Title: Zea mays LOC103626952 (signal peptidase I)

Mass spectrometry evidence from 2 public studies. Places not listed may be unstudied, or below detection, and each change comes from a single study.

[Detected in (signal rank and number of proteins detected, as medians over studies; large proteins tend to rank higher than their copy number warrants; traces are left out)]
- leaf; #940 of 1600 (2 studies, 730 to 1100)

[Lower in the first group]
- PEG osmotic stress vs control in tolerant line, in leaves of popcorn maize seedlings of the osmotic-tolerant inbred line 1824-2: 3.1-fold (n=3)
- PEG osmotic stress vs control in sensitive line, in leaves of popcorn maize seedlings of the osmotic-sensitive inbred line 1877-3: 6.4-fold (n=3)